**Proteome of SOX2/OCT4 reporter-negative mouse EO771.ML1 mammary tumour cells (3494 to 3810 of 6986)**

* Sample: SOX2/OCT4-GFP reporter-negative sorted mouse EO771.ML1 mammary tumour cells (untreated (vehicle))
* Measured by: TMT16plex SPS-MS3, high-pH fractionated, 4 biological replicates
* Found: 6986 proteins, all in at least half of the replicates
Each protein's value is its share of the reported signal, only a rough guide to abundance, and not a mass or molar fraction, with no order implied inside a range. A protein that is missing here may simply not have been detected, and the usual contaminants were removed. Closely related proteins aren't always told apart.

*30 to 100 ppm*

| symbol | protein id | name |
| --- | --- | --- |
| 1600027N09Rik | Q2NL54 | MRG-binding protein |
| 2900026A02Rik | A0A1B0GR85 | RIKEN cDNA 2900026A02 gene |
| 5730419I09Rik | A0A0N4SW93 | C2 domain-containing protein 5 |
| Acadsb | Q9DBL1 | Short/branched chain specific acyl-CoA dehydrogenase, mitochondrial |
| Adprh | Q3U5N4 | ADP-ribosylarginine hydrolase, isoform CRA_a |
| Adprs | Q8CG72 | ADP-ribosylhydrolase ARH3 |
| Adrbk1 | Q7TS64 | G protein-coupled receptor kinase |
| Aebp1 | Q640N1 | Adipocyte enhancer-binding protein 1 |
| Afap1 | Q80YS6 | Actin filament-associated protein 1 |
| Ak6 | Q8VCP8 | Adenylate kinase isoenzyme 6 |
| Aldh5a1 | Q8BWF0 | Succinate-semialdehyde dehydrogenase, mitochondrial |
| Ank | Q3UG85 | Progressive ankylosis |
| Ap2s1 | P62743 | AP-2 complex subunit sigma |
| Arfrp1 | Q8BXL7 | ADP-ribosylation factor-related protein 1 |
| Arhgap12 | S4R248 | Rho GTPase-activating protein 12 |
| Arih2 | Q3TK92 | RBR-type E3 ubiquitin transferase |
| Arl14ep | Q8BIX3 | ARL14 effector protein |
| Atad5 | Z4YKQ9 | ATPase family AAA domain-containing protein 5 |
| Ate1 | A0A1L1SQ41 | Arginyl-tRNA--protein transferase 1 |
| Atp2c1 | Q3TVY6 | Calcium-transporting ATPase |
| B3gnt3 | Q3UNN7 | Hexosyltransferase |
| Babam2 | Q8K3W0 | BRISC and BRCA1-A complex member 2 |
| Baz2b | A2AUY4 | Bromodomain adjacent to zinc finger domain protein 2B |
| Bclaf3 | A2AG58 | BCLAF1 and THRAP3 family member 3 |
| Bcs1l | Q9CZP5 | Mitochondrial chaperone BCS1 |
| Bnip3l | Q3TEW0 | Uncharacterized protein |
| Bola2 | Q8BGS2 | BolA-like protein 2 |
| Braf | P28028 | Serine/threonine-protein kinase B-raf |
| Brd3 | Q8K2F0 | Bromodomain-containing protein 3 |
| Brix1 | Q9DCA5 | Ribosome biogenesis protein BRX1 homolog |
| Calm2 | P0DP27 | Calmodulin-2 |
| Cd82 | Q3UII2 | Tetraspanin |
| Cdca5 | Q9CPY3 | Sororin |
| Chd1l | Q9CXF7 | Chromodomain-helicase-DNA-binding protein 1-like |
| Chid1 | Q922Q9 | Chitinase domain-containing protein 1 |
| Chmp4b | Q9D8B3 | Charged multivesicular body protein 4b |
| Chtf18 | A0A0R4J0I4 | CTF18, chromosome transmission fidelity factor 18 homolog (S. cerevisiae), isoform CRA_a |
| Cisd2 | Q9CQB5 | CDGSH iron-sulfur domain-containing protein 2 |
| Clcc1 | A2AEM2 | Chloride channel CLIC-like 1, isoform CRA_a |
| Clta | Q6PFA2 | Clathrin light chain |
| Cmpk1 | Q9DBP5 | UMP-CMP kinase |
| Cog8 | Q3U5F9 | Conserved oligomeric Golgi complex subunit 8 |
| Commd6 | B7ZNP2 | COMM domain containing 6 |
| Commd9 | Q8K2Q0 | COMM domain-containing protein 9 |
| Coq9 | Q8K1Z0 | Ubiquinone biosynthesis protein COQ9, mitochondrial |
| Cpeb4 | Q7TN98 | Cytoplasmic polyadenylation element-binding protein 4 |
| Cstf1 | Q99LC2 | Cleavage stimulation factor subunit 1 |
| Cxxc1 | Q3UIZ4 | Uncharacterized protein |
| D17Wsu92e | B2KF52 | Protein ILRUN |
| D630045J12Rik | D3YTS3 | RIKEN cDNA D630045J12 gene |
| Dcaf5 | Q3UV57 | WD_REPEATS_REGION domain-containing protein |
| Dcaf7 | Q3U3H9 | WD_REPEATS_REGION domain-containing protein |
| Dcakd | Q8BHC4 | Dephospho-CoA kinase domain-containing protein |
| Dctd | Q8K2D6 | Deoxycytidylate deaminase |
| Dda1 | Q9D9Z5 | DET1- and DDB1-associated protein 1 |
| Ddx55 | Q8BK20 | RNA helicase |
| Ddx60 | E9PZQ1 | DEAD (Asp-Glu-Ala-Asp) box polypeptide 60 |
| Decr1 | Q9CQ62 | 2,4-dienoyl-CoA reductase [(3E)-enoyl-CoA-producing], mitochondrial |
| Dgcr14 | Q3UFM6 | Expressed sequence 2 embryonic lethal, isoform CRA_a |
| Dgke | Q9R1C6 | Diacylglycerol kinase epsilon |
| Dhcr24 | Q8VCH6 | Delta(24)-sterol reductase |
| Dmap1 | Q9JI44 | DNA methyltransferase 1-associated protein 1 |
| Dnaaf9 | Q7TT23 | Dynein axonemal assembly factor 9 |
| Dnttip1 | Q99LB0 | Deoxynucleotidyltransferase terminal-interacting protein 1 |
| Dph6 | Q9CQ28 | Diphthine--ammonia ligase |
| Dpy30 | Q99LT0 | Protein dpy-30 homolog |
| Dyrk1a | F6U6X3 | Dual-specificity tyrosine-phosphorylation-regulated kinase 1A |
| Ece1 | Q4PZA2 | Endothelin-converting enzyme 1 |
| Ech1 | O35459 | Delta(3,5)-Delta(2,4)-dienoyl-CoA isomerase, mitochondrial |
| Emc3 | Q99KI3 | ER membrane protein complex subunit 3 |
| Emc4 | Q9CZX9 | ER membrane protein complex subunit 4 |
| Emc7 | Q9EP72 | Endoplasmic reticulum membrane protein complex subunit 7 |
| Epc2 | Q8C0I4 | Enhancer of polycomb homolog 2 |
| Eral1 | Q9CZU4 | GTPase Era, mitochondrial |
| Erich1 | Q3UGP3 | Glutamate-rich protein 1 |
| Exosc4 | Q921I9 | Exosome complex component RRP41 |
| Exosc6 | Q8BTW3 | Exosome complex component MTR3 |
| Fadd | Q8CD57 | FAS-associated death domain protein |
| Faf1 | P54731 | FAS-associated factor 1 |
| Fam117b | Q3U3E2 | Protein FAM117B |
| Fam179b | B7ZWL4 | Fam179b protein |
| Fam193a | M0QWZ1 | Protein FAM193A |
| Fanca | Q9JL70 | Fanconi anemia group A protein homolog |
| Fbxo22 | Q78JE5 | F-box only protein 22 |
| Fbxw11 | Q5SRY7 | F-box/WD repeat-containing protein 11 |
| Fkbp11 | Q9D1M7 | Peptidyl-prolyl cis-trans isomerase FKBP11 |
| Fosl2 | P47930 | Fos-related antigen 2 |
| Foxp1 | H3BJM1 | Forkhead box protein P1 |
| Frmd4a | Q8BIE6 | FERM domain-containing protein 4A |
| Gemin2 | Q9CQQ4 | Gem-associated protein 2 |
| Gen1 | Q8BMI4 | Flap endonuclease GEN homolog 1 |
| Ggps1 | Q3V0T8 | Uncharacterized protein |
| Gins4 | Q99LZ3 | DNA replication complex GINS protein SLD5 |
| Git2 | E9PVA6 | ARF GTPase-activating protein GIT2 |
| Glrx | Q3U6L3 | Glutaredoxin, isoform CRA_a |
| Gm20498 | Q3UFD0 | PDZ domain-containing protein |
| Gmfb | A7VJ98 | Glia maturation factor |
| Gmpr2 | Q99L27 | GMP reductase 2 |
| Gnai3 | Q9DC51 | Guanine nucleotide-binding protein G(i) subunit alpha-3 |
| Gne | Q3UW64 | Bifunctional UDP-N-acetylglucosamine 2-epimerase/N-acetylmannosamine kinase |
| Golph3l | H3BJ07 | Golgi phosphoprotein 3-like |
| Gon4l | K4DI71 | GON-4-like protein |
| Gorasp2 | Q99JX3 | Golgi reassembly-stacking protein 2 |
| Gpaa1 | Q9WTK3 | GPI-anchor transamidase component GPAA1 |
| Gpbp1 | Q6NXH3 | Vasculin |
| Gpsm2 | Q8VDU0 | G-protein-signaling modulator 2 |
| Gstm2 | P15626 | Glutathione S-transferase Mu 2 |
| H1-5 | P43276 | Histone H1.5 |
| H2-K1 | P01901 | H-2 class I histocompatibility antigen, K-B alpha chain |
| H2-T23 | P06339 | H-2 class I histocompatibility antigen, D-37 alpha chain |
| Haus4 | Q8BFT2 | HAUS augmin-like complex subunit 4 |
| Haus5 | Q9D786 | HAUS augmin-like complex subunit 5 |
| Hgh1 | Q8C3I8 | Protein HGH1 homolog |
| Hint1 | P70349 | Adenosine 5'-monophosphoramidase HINT1 |
| Hs2st1 | Q8R3H7 | Heparan sulfate 2-O-sulfotransferase 1 |
| Iah1 | Q9DB29 | Isoamyl acetate-hydrolyzing esterase 1 homolog |
| Ifi203 | E9PUG6 | Interferon-activable protein 203 |
| Ikbkg | E9Q2Y3 | NF-kappa-B essential modulator |
| Il17ra | Q60943 | Interleukin-17 receptor A |
| Imp3 | Q921Y2 | U3 small nucleolar ribonucleoprotein protein IMP3 |
| Irf2bpl | Q8K3X4 | Probable E3 ubiquitin-protein ligase IRF2BPL |
| Itfg1 | Q99KW9 | T-cell immunomodulatory protein |
| Iws1 | Q8C1D8 | Protein IWS1 homolog |
| Junb | Q569U6 | Jun-B oncogene |
| Kansl2 | Q8BQR4 | KAT8 regulatory NSL complex subunit 2 |
| Kdm1b | Q8CIG3 | Lysine-specific histone demethylase 1B |
| Kif18b | Q6PFD6 | Kinesin-like protein KIF18B |
| Kifap3 | P70188 | Kinesin-associated protein 3 |
| Klc2 | D3YXZ3 | Kinesin light chain 2 |
| Kmt2a | P55200 | Histone-lysine N-methyltransferase 2A |
| Lamtor2 | Q9JHS3 | Ragulator complex protein LAMTOR2 |
| Lats1 | Q8BYR2 | Serine/threonine-protein kinase LATS1 |
| Lin54 | Q571G4 | Protein lin-54 homolog |
| Lrp2 | A2ARV4 | Low-density lipoprotein receptor-related protein 2 |
| Ltv1 | Q6NSQ7 | Protein LTV1 homolog |
| Lxn | Q14BZ3 | Latexin |
| Magt1 | A2ADH1 | Magnesium transporter protein 1 |
| Map2k2 | Q91YS7 | Dual-specificity mitogen-activated protein kinase kinase 2 |
| Mars2 | A2RT28 | Methionine-tRNA synthetase 2 (Mitochondrial) |
| Mbd2 | Q9Z2E1 | Methyl-CpG-binding domain protein 2 |
| Mcrs1 | Q3TYU7 | FHA domain-containing protein |
| Melk | Q3UMB0 | Non-specific serine/threonine protein kinase |
| Mfn2 | Q80U63 | Mitofusin-2 |
| Mgat2 | Q3TXN3 | Uncharacterized protein |
| Mgat4b | Q812F8 | Alpha-1,3-mannosyl-glycoprotein 4-beta-N-acetylglucosaminyltransferase B |
| Mien1 | Q9CQ86 | Migration and invasion enhancer 1 |
| Minpp1 | Q9Z2L6 | Multiple inositol polyphosphate phosphatase 1 |
| Mix23 | Q8R3Q6 | Protein MIX23 |
| Mocs3 | A2BDX3 | Adenylyltransferase and sulfurtransferase MOCS3 |
| Mrpl19 | Q9D338 | Large ribosomal subunit protein bL19m |
| Mrpl2 | B1B1D8 | 39S ribosomal protein L2, mitochondrial |
| Mrpl27 | Q99N92 | Large ribosomal subunit protein bL27m |
| Mrpl38 | Q8K2M0 | Large ribosomal subunit protein mL38 |
| Mrpl40 | Q3UKS6 | Mitochondrial ribosomal protein L40 |
| Mrpl41 | Q9CQN7 | Large ribosomal subunit protein mL41 |
| Mrpl55 | Q9CZ83 | Large ribosomal subunit protein mL55 |
| Mrps17 | Q9CQE3 | Small ribosomal subunit protein uS17m |
| Msi2 | Q920Q6 | RNA-binding protein Musashi homolog 2 |
| Mtif2 | Q91YJ5 | Translation initiation factor IF-2, mitochondrial |
| Mtpn | P62774 | Myotrophin |
| Mtx1 | P47802 | Metaxin-1 |
| Mxra8 | Q9DBV4 | Matrix remodeling-associated protein 8 |
| Myd88 | Q0PM16 | Myeloid differentiation primary response protein MyD88 |
| Myg1 | Q9JK81 | MYG1 exonuclease |
| Naaa | Q3V023 | Uncharacterized protein |
| Nat2 | P50295 | Arylamine N-acetyltransferase 2 |
| Ncs1 | Q8BNY6 | Neuronal calcium sensor 1 |
| Ncstn | P57716 | Nicastrin |
| Ndufa5 | Q9CPP6 | NADH dehydrogenase [ubiquinone] 1 alpha subcomplex subunit 5 |
| Ndufa7 | A0A068BGR9 | NADH dehydrogenase |
| Ndufa8 | Q9DCJ5 | NADH dehydrogenase [ubiquinone] 1 alpha subcomplex subunit 8 |
| Ndufaf4 | Q9D1H6 | NADH dehydrogenase [ubiquinone] 1 alpha subcomplex assembly factor 4 |
| Neo1 | E9QK04 | Neogenin |
| Nkap | Q9D0F4 | NF-kappa-B-activating protein |
| Nkiras2 | Q9CR56 | NF-kappa-B inhibitor-interacting Ras-like protein 2 |
| Nmral1 | D3YU12 | NmrA-like family domain-containing protein 1 |
| Nom1 | Q3UFM5 | Nucleolar MIF4G domain-containing protein 1 |
| Nop53 | Q8BK35 | Ribosome biogenesis protein NOP53 |
| Nosip | Q9D6T0 | Nitric oxide synthase-interacting protein |
| Nt5c | A2A9X5 | 5'(3')-deoxyribonucleotidase, cytosolic type |
| Nudt13 | Q8JZU0 | NAD(P)H pyrophosphatase NUDT13, mitochondrial |
| Nudt3 | Q9JI46 | Diphosphoinositol polyphosphate phosphohydrolase 1 |
| Nus1 | Q99LJ8 | Dehydrodolichyl diphosphate synthase complex subunit Nus1 |
| Oasl2 | Q9Z2F2 | 2'-5'-oligoadenylate synthase-like protein 2 |
| Orc5 | Q9WUV0 | Origin recognition complex subunit 5 |
| Osbpl11 | G5E8A0 | Oxysterol-binding protein |
| Osbpl8 | B9EJ86 | Oxysterol-binding protein-related protein 8 |
| Otud6b | Q8K2H2 | Deubiquitinase OTUD6B |
| P3h1 | Q3V1T4 | Prolyl 3-hydroxylase 1 |
| Parva | Q9EPC1 | Alpha-parvin |
| Pbxip1 | Q3TVI8 | Pre-B-cell leukemia transcription factor-interacting protein 1 |
| Pcbp4 | P57724 | Poly(rC)-binding protein 4 |
| Pcid2 | A0JLQ7 | Pcid2 protein |
| Pdk1 | Q8BFP9 | [Pyruvate dehydrogenase (acetyl-transferring)] kinase isozyme 1, mitochondrial |
| Pdxk | Q8K183 | Pyridoxal kinase |
| Pigg | D3Z3Y1 | Phosphatidylinositol glycan anchor biosynthesis, class G |
| Pik3ca | P42337 | Phosphatidylinositol 4,5-bisphosphate 3-kinase catalytic subunit alpha isoform |
| Pin4 | Q9CWW6 | Peptidyl-prolyl cis-trans isomerase NIMA-interacting 4 |
| Pinx1 | Q9CZX5 | PIN2/TERF1-interacting telomerase inhibitor 1 |
| Pisd | Q8BSF4 | Phosphatidylserine decarboxylase proenzyme, mitochondrial |
| Plekhg3 | Q4VAC9 | Pleckstrin homology domain-containing family G member 3 |
| Pmf1 | Q9CPV5 | Polyamine-modulated factor 1 |
| Pnkp | Q9JLV6 | Bifunctional polynucleotide phosphatase/kinase |
| Pole | Q9WVF7 | DNA polymerase epsilon catalytic subunit A |
| Polr1f | Q78WZ7 | DNA-directed RNA polymerase I subunit RPA43 |
| Polr1g | Q76KJ5 | DNA-directed RNA polymerase I subunit RPA34 |
| Polr2e | Q8R0H0 | Polr2e protein |
| Polr3a | B2RXC6 | DNA-directed RNA polymerase subunit |
| Pon3 | Q62087 | Serum paraoxonase/lactonase 3 |
| Ppp1r2 | Q9DCL8 | Protein phosphatase inhibitor 2 |
| Prag1 | Q571I4 | Inactive tyrosine-protein kinase PRAG1 |
| Prelid1 | Q8R107 | PRELI domain-containing protein 1, mitochondrial |
| Prkab1 | Q542K0 | Protein kinase, AMP-activated, beta 1 non-catalytic subunit, isoform CRA_b |
| Prkci | Q3UMD5 | Protein kinase C |
| Prmt9 | Q3U3W5 | Protein arginine N-methyltransferase 9 |
| Prnp | Q3UF68 | Major prion protein |
| Prodh | Q9WU79 | Proline dehydrogenase 1, mitochondrial |
| Prorsd1 | Q9D820 | Prolyl-tRNA synthetase associated domain-containing protein 1 |
| Prps2 | Q9CS42 | Ribose-phosphate pyrophosphokinase 2 |
| Ptar1 | A0A494B9V8 | Protein prenyltransferase alpha subunit repeat-containing 1 |
| Ptbp3 | Q8BHD7 | Polypyrimidine tract-binding protein 3 |
| Ptges2 | Q8BWM0 | Prostaglandin E synthase 2 |
| Ptk2b | Q9QVP9 | Protein-tyrosine kinase 2-beta |
| Rab22a | P35285 | Ras-related protein Rab-22A |
| Rab3a | Q0PD63 | RAB3A, member RAS oncogene family, isoform CRA_a |
| Rab5if | Q9CQT9 | GEL complex subunit OPTI |
| Rab8b | P61028 | Ras-related protein Rab-8B |
| Rasa1 | E9PYG6 | RAS p21 protein activator 1 |
| Rassf1 | Q99MK9 | Ras association domain-containing protein 1 |
| Rbbp8 | Q80YR6 | DNA endonuclease RBBP8 |
| Rbck1 | Q9WUB0 | RanBP-type and C3HC4-type zinc finger-containing protein 1 |
| Rcn3 | Q8BH97 | Reticulocalbin-3 |
| Recql4 | A0A0R4J0J3 | ATP-dependent DNA helicase Q4 |
| Reep5 | Q5QGU0 | Receptor expression-enhancing protein |
| Rexo4 | Q6PAQ4 | RNA exonuclease 4 |
| Rfc4 | Q3UI84 | Replication factor C subunit 4 |
| Ripor1 | Q68FE6 | Rho family-interacting cell polarization regulator 1 |
| Rnf113a1 | Q8R3P8 | Ring finger protein 113A1 |
| Rnf2 | Q9CQJ4 | E3 ubiquitin-protein ligase RING2 |
| Rnpc3 | Q3UZ01 | RNA-binding region-containing protein 3 |
| Rps20 | P60867 | Small ribosomal subunit protein uS10 |
| Rrp9 | Q91WM3 | U3 small nucleolar RNA-interacting protein 2 |
| Rtf2 | Q99K95 | Replication termination factor 2 |
| Rufy2 | B2RQ36 | RUN and FYVE domain-containing 2 |
| Rybp | Q8CCI5 | RING1 and YY1-binding protein |
| Sap30bp | Q02614 | SAP30-binding protein |
| Saraf | Q8R3Q0 | Store-operated calcium entry-associated regulatory factor |
| Scarb2 | O35114 | Lysosome membrane protein 2 |
| Sdhc | Q5XK33 | Succinate dehydrogenase complex, subunit C, integral membrane protein |
| Septin10 | Q8C650 | Septin-10 |
| Sgcd | Q544D4 | Sarcoglycan, delta (Dystrophin-associated glycoprotein) |
| Shq1 | Q7TMX5 | Protein SHQ1 homolog |
| Sipa1 | E9Q0Y4 | Signal-induced proliferation-associated protein 1 |
| Ska3 | Q8C263 | SKA complex subunit 3 |
| Slc25a20 | Q7TPW6 | Solute carrier family 25 (Mitochondrial carnitine/acylcarnitine translocase), member 20 |
| Slc30a4 | O35149 | Probable proton-coupled zinc antiporter SLC30A4 |
| Slc38a10 | J3QNE8 | Putative sodium-coupled neutral amino acid transporter 10 |
| Slc39a1 | Q3TXF0 | Uncharacterized protein |
| Smcr8 | Q3UMB5 | Guanine nucleotide exchange protein SMCR8 |
| Smg9 | Q9DB90 | Nonsense-mediated mRNA decay factor SMG9 |
| Snap29 | Q9ERB0 | Synaptosomal-associated protein 29 |
| Snx4 | Q91YJ2 | Sorting nexin-4 |
| Snx8 | Q8CFD4 | Sorting nexin-8 |
| Sod1 | P08228 | Superoxide dismutase [Cu-Zn] |
| Sp100 | Q8C405 | Nuclear autoantigen Sp-100 |
| Spata5l1 | Q3TER3 | AAA domain-containing protein |
| Sppl2a | Q9JJF9 | Signal peptide peptidase-like 2A |
| Stx5 | Q8K1E0 | Syntaxin-5 |
| Sumo3 | G3UWX9 | SMT3 suppressor of mif two 3 homolog 3 (Yeast), isoform CRA_b |
| Syf2 | Q9D198 | Pre-mRNA-splicing factor SYF2 |
| Taf15 | Q8BQ46 | TAF15 RNA polymerase II, TATA box binding protein (TBP)-associated factor |
| Taf9 | Q8VI33 | Transcription initiation factor TFIID subunit 9 |
| Tars2 | Q3UQ84 | Threonine--tRNA ligase, mitochondrial |
| Terf2 | D3YZ08 | Telomeric repeat-binding factor |
| Tfdp1 | Q3V3X3 | Transcription factor |
| Timm23 | Q9CXU4 | Mitochondrial import inner membrane translocase subunit TIM23 |
| Tipin | Q91WA1 | TIMELESS-interacting protein |
| Tmed7 | E9Q7G1 | Transmembrane p24-trafficking protein 7 |
| Tmem115 | Q9WUH1 | Transmembrane protein 115 |
| Tmem131 | O70472 | Transmembrane protein 131 |
| Tns3 | Q5SSZ5 | Tensin-3 |
| Tomm7 | Q9D173 | Mitochondrial import receptor subunit TOM7 homolog |
| Tonsl | G3UW83 | Nuclear factor of kappa light polypeptide gene enhancer in B-cells inhibitor-like 2 |
| Tor1b | Q9ER41 | Torsin-1B |
| Tradd | B2RRZ7 | TNFRSF1A-associated via death domain |
| Trim12c | D3Z3L3 | Tripartite motif-containing 12C |
| Trmt11 | E9QKG3 | tRNA (guanine(10)-N2)-methyltransferase homolog |
| Trub1 | Q8C0D0 | Pseudouridylate synthase TRUB1 |
| Ttc39b | Q8BYY4 | Tetratricopeptide repeat protein 39B |
| Ttc39c | G3X8X1 | Tetratricopeptide repeat protein 39C |
| Tubgcp4 | Q8BYN2 | Gamma-tubulin complex component |
| Ube2r2 | Q6ZWZ2 | Ubiquitin-conjugating enzyme E2 R2 |
| Ube2v2 | Q9D2M8 | Ubiquitin-conjugating enzyme E2 variant 2 |
| Ubxn7 | G5E8R8 | UBX domain-containing protein 7 |
| Uck1 | P52623 | Uridine-cytidine kinase 1 |
| Ufsp2 | Q99K23 | Ufm1-specific protease 2 |
| Ugcg | O88693 | Ceramide glucosyltransferase |
| Usp25 | P57080 | Ubiquitin carboxyl-terminal hydrolase 25 |
| Usp33 | Q80TK2 | Ubiquitin carboxyl-terminal hydrolase |
| Usp38 | Q8BW70 | Ubiquitin carboxyl-terminal hydrolase 38 |
| Vars2 | Q3U2A8 | Valine--tRNA ligase, mitochondrial |
| Vps26b | Q8C0E2 | Vacuolar protein sorting-associated protein 26B |
| Wars2 | Q9CYK1 | Tryptophan--tRNA ligase, mitochondrial |
| Washc1 | Q8VDD8 | WASH complex subunit 1 |
| Wdr73 | F6RXX6 | WD repeat-containing protein 73 |
| Wwc2 | Q6NXJ0 | Protein WWC2 |
| Ythdf1 | P59326 | YTH domain-containing family protein 1 |
| Zdhhc20 | Q5Y5T1 | Palmitoyltransferase ZDHHC20 |
| Zeb1 | Q64318 | Zinc finger E-box-binding homeobox 1 |
| Zfc3h1 | B2RT41 | Zinc finger, C3H1-type-containing |
| Zfp106 | E9Q7S1 | Zinc finger protein 106 |
| Zfp36l2 | P23949 | mRNA decay activator protein ZFP36L2 |
| Zfp609 | B2RWS7 | Zinc finger protein 609 |
| Zmynd11 | Q8BJZ0 | Zinc finger MYND domain-containing protein 11 |
| Znf592 | Q8BHZ4 | Zinc finger protein 592 |
| Znf687 | Q9D2D7 | Zinc finger protein 687 |
| Zrsr2 | Q62377 | U2 small nuclear ribonucleoprotein auxiliary factor 35 kDa subunit-related protein 2 |